**Oryza sativa Os02g0797700, Transmembrane 9 superfamily member**

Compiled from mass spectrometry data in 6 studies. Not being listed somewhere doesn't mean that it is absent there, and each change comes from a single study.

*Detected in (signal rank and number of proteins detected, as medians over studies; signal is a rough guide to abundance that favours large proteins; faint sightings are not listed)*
- seed; #960 of 6000 (1 study)
- leaf; #1400 of 7800 (3 studies, 820 to 5900)
- shoot; #1200 of 4300 (1 study)
- shoot (Oryza sativa with Rhizoctonia solani); #1300 of 4300 (1 study)
- cultured cells; #1000 of 1900 (1 study)
- seedling; #2400 of 4200 (1 study)